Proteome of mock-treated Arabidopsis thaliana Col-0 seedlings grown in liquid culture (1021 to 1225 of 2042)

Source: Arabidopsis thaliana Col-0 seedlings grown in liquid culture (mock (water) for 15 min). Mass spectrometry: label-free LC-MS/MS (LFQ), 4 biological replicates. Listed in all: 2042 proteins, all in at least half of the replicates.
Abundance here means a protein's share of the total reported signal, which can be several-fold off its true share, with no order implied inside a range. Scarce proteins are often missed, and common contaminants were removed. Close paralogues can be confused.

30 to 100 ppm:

| gene | accession | protein |
| --- | --- | --- |
| ACLA-3 | O80526 | ATP-citrate synthase alpha chain protein 3 |
| ACP3 | P25702 | Acyl carrier protein 3, chloroplastic |
| ACS | B9DGD6 | Acetyl-coenzyme A synthetase, chloroplastic/glyoxysomal |
| ADF4 | Q9ZSK3 | Actin-depolymerizing factor 4 |
| ADH1 | P06525 | Alcohol dehydrogenase class-P |
| AHASS2 | Q9FFF4 | Acetolactate synthase small subunit 2, chloroplastic |
| AHB2 | O24521 | Anaerobic nitrite reductase AHB2 |
| AIP1-2 | Q9LV35 | Actin-interacting protein 1-2 |
| AKR4C9 | Q0PGJ6 | NADPH-dependent aldo-keto reductase, chloroplastic |
| AOC1 | Q9LS03 | Allene oxide cyclase 1, chloroplastic |
| APP1 | F4JQH3 | Aminopeptidase P1 |
| APS4 | Q9S7D8 | ATP sulfurylase 4, chloroplastic |
| ARF2-A/ARF2-B | Q9LQC8 | ADP-ribosylation factor 2-A |
| At1g09620 | F4I116 | Leucine--tRNA ligase, cytoplasmic |
| At1g17220 | Q9SHI1 | Translation initiation factor IF-2, chloroplastic |
| At1g33040 | Q8LGC6 | Nascent polypeptide-associated complex subunit alpha-like protein 5 |
| At1g43560 | Q8L7S9 | Thioredoxin Y2, chloroplastic |
| At1g68590 | Q9SX22 | Small ribosomal subunit protein cS23z |
| At1g78860 | Q9ZVA5 | EP1-like glycoprotein 4 |
| At2g02050 | Q9SKC9 | NADH dehydrogenase [ubiquinone] 1 beta subcomplex subunit 7 |
| At2g05830 | Q9ZUG4 | Methylthioribose-1-phosphate isomerase |
| At2g29340 | F4IKM1 | Tropinone reductase homolog At2g29340 |
| At2g37500 | Q9ZUR7 | Arginine biosynthesis bifunctional protein ArgJ, chloroplastic |
| At2g40290 | Q9SIZ2 | Eukaryotic translation initiation factor 2 subunit alpha homolog |
| At3g03070 | Q9M9M6 | NADH dehydrogenase [ubiquinone] iron-sulfur protein 6, mitochondrial |
| At3g03980 | Q9SQR4 | NADPH-dependent aldehyde reductase-like protein, chloroplastic |
| At3g13860 | Q93ZM7 | Chaperonin CPN60-like 2, mitochondrial |
| At3g26720 | P94078 | Alpha-mannosidase At3g26720 |
| At4g09670 | Q9SZ83 | Uncharacterized oxidoreductase At4g09670 |
| At4g24930 | Q9SW33 | Thylakoid lumenal 17.9 kDa protein, chloroplastic |
| At4g29120 | Q9SZE1 | Probable 3-hydroxyisobutyrate dehydrogenase-like 1, mitochondrial |
| At4g30220 | Q9SUM2 | Probable small nuclear ribonucleoprotein F |
| At4g33640 | Q8LBN7 | Costars family protein At4g33640 |
| At5g01750 | Q9LZX1 | Protein LURP-one-related 15 |
| At5g07830 | Q9FF10 | Heparanase-like protein 1 |
| At5g10920 | Q9LEU8 | Argininosuccinate lyase, chloroplastic |
| At5g16450 | Q9FFE0 | Putative 4-hydroxy-4-methyl-2-oxoglutarate aldolase 2 |
| At5g22580 | Q9FK81 | Stress-response A/B barrel domain-containing protein At5g22580 |
| BCA5 | Q94CE3 | Beta carbonic anhydrase 5, chloroplastic |
| BCCP2 | Q9LLC1 | Biotin carboxyl carrier protein of acetyl-CoA carboxylase 2, chloroplastic |
| BGAL4 | Q9SCV8 | Beta-galactosidase 4 |
| BIP1 | Q9LKR3 | Heat shock 70 kDa protein BIP1 |
| BOU | Q93XM7 | Mitochondrial carnitine/acylcarnitine carrier-like protein |
| CAP1 | O65902 | Cyclase-associated protein 1 |
| CCT1 | P28769 | T-complex protein 1 subunit alpha |
| CCT2 | Q940P8 | T-complex protein 1 subunit beta |
| CCT6A | Q9M888 | T-complex protein 1 subunit zeta 1 |
| CFIS2 | Q8GXS3 | Pre-mRNA cleavage factor Im 25 kDa subunit 2 |
| CIB22 | Q945M1 | NADH dehydrogenase [ubiquinone] 1 beta subcomplex subunit 9 |
| CITRX | Q9M7X9 | Thioredoxin-like protein CITRX, chloroplastic |
| CML14 | Q8VZ50 | Probable calcium-binding protein CML14 |
| CNX1 | Q39054 | Molybdopterin biosynthesis protein CNX1 |
| CP12-2 | Q9LZP9 | Calvin cycle protein CP12-2, chloroplastic |
| CWINV1 | Q43866 | Beta-fructofuranosidase, insoluble isoenzyme CWINV1 |
| CXE12 | Q9SMN0 | Probable carboxylesterase 12 |
| CXE5 | Q9FX94 | Probable carboxylesterase 5 |
| CYCLASE2 | Q94JT5 | Cyclase-like protein 2 |
| CYP37 | P82869 | Peptidyl-prolyl cis-trans isomerase CYP37, chloroplastic |
| CYSD2 | Q9SXS7 | Bifunctional L-3-cyanoalanine synthase/cysteine synthase D2 |
| CYT1 | O22287 | Mannose-1-phosphate guanylyltransferase 1 |
| DDI1 | Q1EBV4 | Protein DNA-DAMAGE INDUCIBLE 1 |
| DELTA-OAT | Q9FNK4 | Ornithine aminotransferase, mitochondrial |
| DHS1 | P29976 | Phospho-2-dehydro-3-deoxyheptonate aldolase 1, chloroplastic |
| DRP2B | Q9LQ55 | Dynamin-2B |
| DXR | Q9XFS9 | 1-deoxy-D-xylulose 5-phosphate reductoisomerase, chloroplastic |
| E1 ALPHA | P52901 | Pyruvate dehydrogenase E1 component subunit alpha-1, mitochondrial |
| EBM | Q75W54 | Mannosylglycoprotein endo-beta-mannosidase |
| ECT2 | Q9LJE5 | YTH domain-containing protein ECT2 |
| EFTS | Q5XF75 | Elongation factor Ts, mitochondrial |
| EIF4A3 | Q94A52 | Eukaryotic initiation factor 4A-III homolog |
| EIF4B3 | Q9SZP8 | Eukaryotic translation initiation factor 4B3 |
| EMB1467 | Q9FGI6 | NADH dehydrogenase [ubiquinone] iron-sulfur protein 1, mitochondrial |
| FAP1 | Q9M1X2 | Fatty-acid-binding protein 1 |
| FIB2 | Q94AH9 | rRNA 2'-O-methyltransferase fibrillarin 2 |
| FKBP13 | Q9SCY2 | Peptidyl-prolyl cis-trans isomerase FKBP13, chloroplastic |
| FKBP15-1 | Q38935 | Peptidyl-prolyl cis-trans isomerase FKBP15-1 |
| FLK | Q9SR13 | Flowering locus K homology domain |
| FRO1 | Q9FJW4 | NADH dehydrogenase [ubiquinone] iron-sulfur protein 4, mitochondrial |
| FSD2 | Q9LU64 | Superoxide dismutase [Fe] 2, chloroplastic |
| FTSZ1 | Q42545 | Cell division protein FtsZ homolog 1, chloroplastic |
| G6PD2 | Q9FY99 | Glucose-6-phosphate 1-dehydrogenase 2, chloroplastic |
| G6PD5 | Q9LK23 | Glucose-6-phosphate 1-dehydrogenase 5, cytoplasmic |
| G6PD6 | Q9FJI5 | Glucose-6-phosphate 1-dehydrogenase 6, cytoplasmic |
| GATC | F4JV80 | Glutamyl-tRNA(Gln) amidotransferase subunit C, chloroplastic/mitochondrial |
| GDPDL1 | Q7Y208 | Glycerophosphodiester phosphodiesterase GDPDL1 |
| GDPDL4 | Q9FJ62 | Glycerophosphodiester phosphodiesterase GDPDL4 |
| GER2 | Q9LMU0 | Putative GDP-L-fucose synthase 2 |
| GET3B | A1L4Y1 | ATPase GET3B |
| GGP1 | Q9M0A7 | Gamma-glutamyl peptidase 1 |
| GLUTRBP | Q9LU39 | Glutamyl-tRNA reductase-binding protein, chloroplastic |
| GLX2-2 | O24496 | Hydroxyacylglutathione hydrolase cytoplasmic |
| GLX2-4 | Q8LDW8 | Probable hydroxyacylglutathione hydrolase 2, chloroplastic |
| GSTL2 | Q9M2W2 | Glutathione S-transferase L2, chloroplastic |
| GSTU17 | Q9FUS8 | Glutathione S-transferase U17 |
| HCF244 | O65502 | Protein HIGH CHLOROPHYLL FLUORESCENCE PHENOTYPE 244, chloroplastic |
| HISN1B | Q8GSJ1 | ATP phosphoribosyltransferase 2, chloroplastic |
| HMGS | P54873 | Hydroxymethylglutaryl-CoA synthase |
| HO1 | O48782 | Heme oxygenase 1, chloroplastic |
| HP30-1 | Q9SCK3 | Chloroplastic import inner membrane translocase subunit HP30-1 |
| HSP70-4 | Q9LHA8 | Heat shock 70 kDa protein 4 |
| IDH1 | Q8LFC0 | Isocitrate dehydrogenase [NAD] regulatory subunit 1, mitochondrial |
| ILL4 | O04373 | IAA-amino acid hydrolase ILR1-like 4 |
| IPMS1 | Q9LPR4 | 2-isopropylmalate synthase 1, chloroplastic |
| IPMS2 | Q9C550 | 2-isopropylmalate synthase 2, chloroplastic |
| IPP1 | Q38929 | Isopentenyl-diphosphate Delta-isomerase I, chloroplastic |
| ISS1 | Q9C969 | Aromatic aminotransferase ISS1 |
| KDSA1 | Q9AV97 | 2-dehydro-3-deoxyphosphooctonate aldolase 1 |
| LEA14 | O03983 | Probable desiccation-related protein LEA14 |
| LSM7 | Q9SI54 | Sm-like protein LSM7 |
| LTA3 | Q0WQF7 | Dihydrolipoyllysine-residue acetyltransferase component 1 of pyruvate dehydrogenase complex, mitochondrial |
| MAM3 | Q9FN52 | Methylthioalkylmalate synthase 3, chloroplastic |
| MBD10 | Q9XI36 | Methyl-CpG-binding domain-containing protein 10 |
| MBF1A/MBF1B | Q9SJI8 | Multiprotein-bridging factor 1a |
| MES2 | O80476 | Methylesterase 2 |
| MES3 | O80477 | Methylesterase 3 |
| MTHFR2 | O80585 | Methylenetetrahydrofolate reductase (NADH) 2 |
| NFYC9/NFYC3 | Q8L4B2 | Nuclear transcription factor Y subunit C-9 |
| NIFS1 | O49543 | Cysteine desulfurase, mitochondrial |
| NIFU1 | Q93W77 | NifU-like protein 1, chloroplastic |
| NIFU4 | Q9LIG6 | NifU-like protein 4, mitochondrial |
| NIT2 | P32962 | Nitrilase 2 |
| NRP2 | Q8LC68 | NAP1-related protein 2 |
| NRPB3 | Q39211 | DNA-directed RNA polymerases II, IV and V subunit 3 |
| OEP24B | Q8H0Y1 | Outer envelope pore protein 24B, chloroplastic |
| OPR1 | Q8LAH7 | 12-oxophytodienoate reductase 1 |
| OST48 | Q944K2 | Dolichyl-diphosphooligosaccharide--protein glycosyltransferase 48 kDa subunit |
| PAE2 | Q42134 | Proteasome subunit alpha type-5-B |
| PAP13 | Q8S9M1 | Probable plastid-lipid-associated protein 13, chloroplastic |
| PAT18 | Q9M115 | Protein S-acyltransferase 18 |
| PBC1 | Q9XI05 | Proteasome subunit beta type-3-A |
| PDF1A | Q9FV53 | Peptide deformylase 1A, chloroplastic/mitochondrial |
| PDF1B | Q9FUZ2 | Peptide deformylase 1B, chloroplastic/mitochondrial |
| PDIL1-3 | Q8VX13 | Protein disulfide isomerase-like 1-3 |
| PER31 | Q9LHA7 | Peroxidase 31 |
| PER33 | P24101 | Peroxidase 33 |
| PER44 | Q93V93 | Peroxidase 44 |
| PFD5 | P57742 | Prefoldin subunit 5 |
| PGIP2 | Q9M5J8 | Polygalacturonase inhibitor 2 |
| PGL3 | Q84WW2 | 6-phosphogluconolactonase 3, chloroplastic |
| PHB1 | O49460 | Prohibitin-1, mitochondrial |
| PIP | P93732 | Proline iminopeptidase |
| PME18 | Q1JPL7 | Pectinesterase/pectinesterase inhibitor 18 |
| PORC | O48741 | Protochlorophyllide reductase C, chloroplastic |
| PPC1 | Q9MAH0 | Phosphoenolpyruvate carboxylase 1 |
| PPD1 | O23403 | PsbP domain-containing protein 1, chloroplastic |
| PPD4 | O49292 | PsbP domain-containing protein 4, chloroplastic |
| PPD6 | Q9LXX5 | PsbP domain-containing protein 6, chloroplastic |
| PROC1 | P54904 | Pyrroline-5-carboxylate reductase |
| PSRP5 | Q9LER7 | Large ribosomal subunit protein cL37 |
| PTAC12 | F4IHY7 | Protein PLASTID TRANSCRIPTIONALLY ACTIVE 12, chloroplastic |
| RAD23C | Q84L31 | Ubiquitin receptor RAD23c |
| RBG3 | Q9FNR1 | Glycine-rich RNA-binding protein 3, mitochondrial |
| RBG5 | Q9C909 | Glycine-rich RNA-binding protein 5, mitochondrial |
| RBP45C | Q93W34 | Polyadenylate-binding protein RBP45C |
| RBP47A | F4I3B3 | Polyadenylate-binding protein RBP47A |
| RFNR2 | Q9S9P8 | Ferredoxin--NADP reductase, root isozyme 2, chloroplastic |
| RFS6 | Q8RX87 | Probable galactinol--sucrose galactosyltransferase 6 |
| RH11 | Q8LA13 | DEAD-box ATP-dependent RNA helicase 11 |
| RHM1 | Q9SYM5 | Trifunctional UDP-glucose 4,6-dehydratase/UDP-4-keto-6-deoxy-D-glucose 3,5-epimerase/UDP-4-keto-L-rhamnose-reductase RHM1 |
| RP1 | O49562 | Pyruvate, phosphate dikinase regulatory protein 1, chloroplastic |
| RPL13 | Q9SYL9 | Large ribosomal subunit protein uL13c |
| RPL27 | Q9FLN4 | Large ribosomal subunit protein bL27c |
| RPL27C/RPL27B/RPL27A | P51419 | Large ribosomal subunit protein eL27x |
| RPL38A | O22860 | Large ribosomal subunit protein eL38z/eL38y |
| RPS10B | Q9FFS8 | Small ribosomal subunit protein eS10y |
| rps2 | P56797 | Small ribosomal subunit protein uS2c |
| RPS24B | Q8LC83 | Small ribosomal subunit protein eS24y |
| RPS26C/RPS26A/RPS26B | Q9LYK9 | Small ribosomal subunit protein eS26x |
| RPS28C | P34789 | Small ribosomal subunit protein eS28x |
| RPS9 | Q9XJ27 | Small ribosomal subunit protein uS9c |
| S-ACP-DES5 | Q9M879 | Stearoyl-[acyl-carrier-protein] 9-desaturase 5, chloroplastic |
| SAG13 | Q9ZW18 | Senescence-associated protein 13 |
| SBT3.13 | Q8GUK4 | Subtilisin-like protease SBT3.13 |
| SCPL34 | Q0WPR4 | Serine carboxypeptidase-like 34 |
| SDH2-1 | Q8LBZ7 | Succinate dehydrogenase [ubiquinone] iron-sulfur subunit 1, mitochondrial |
| SDH6 | Q941A6 | Succinate dehydrogenase subunit 6, mitochondrial |
| SDRA | Q9S9W2 | Short-chain dehydrogenase/reductase SDRA |
| SGT1B | Q9SUT5 | Protein SGT1 homolog B |
| SKD1 | Q9ZNT0 | Protein SUPPRESSOR OF K(+) TRANSPORT GROWTH DEFECT 1 |
| SKL1 | Q9LW20 | Probable inactive shikimate kinase like 1, chloroplastic |
| SKL2 | O82290 | Probable inactive shikimate kinase like 2, chloroplastic |
| SOX | Q9S850 | Sulfite oxidase |
| SPDSYN2 | O48661 | Spermidine synthase 2 |
| SSU1 | Q9ZW85 | 3-isopropylmalate dehydratase small subunit 1 |
| STR11 | Q0WWT7 | Rhodanese-like domain-containing protein 11, chloroplastic |
| SUMO1 | P55852 | Small ubiquitin-related modifier 1 |
| SYNC1 | Q9SW96 | Asparagine--tRNA ligase, cytoplasmic 1 |
| TGG4 | Q8GRX1 | Myrosinase 4 |
| THRRS | O04630 | Threonine--tRNA ligase, mitochondrial 1 |
| TIF3E1 | Q9C5Z3 | Eukaryotic translation initiation factor 3 subunit E |
| TIF4A-2 | P41377 | Eukaryotic initiation factor 4A-2 |
| TIM10 | Q9ZW33 | Mitochondrial import inner membrane translocase subunit TIM10 |
| TKL-2 | F4IW47 | Transketolase-2, chloroplastic |
| TOC159 | O81283 | Translocase of chloroplast 159, chloroplastic |
| TUBB5 | P29513 | Tubulin beta-5 chain |
| TUBB6 | P29514 | Tubulin beta-6 chain |
| UBP6 | Q949Y0 | Ubiquitin carboxyl-terminal hydrolase 6 |
| UCRY | Q94K78 | Cytochrome b-c1 complex subunit 10, mitochondrial |
| UGD4 | Q9FM01 | UDP-glucose 6-dehydrogenase 4 |
| VHA-D | Q9XGM1 | V-type proton ATPase subunit D |
| VHA-G2 | O82629 | V-type proton ATPase subunit G2 |
| VLN3 | O81645 | Villin-3 |
| VPS32.2 | Q9SZE4 | Vacuolar protein sorting-associated protein 32 homolog 2 |
| VSR4/VSR3 | Q56ZQ3 | Vacuolar-sorting receptor 4 |
| XK2 | Q949W8 | Xylulose kinase 2 |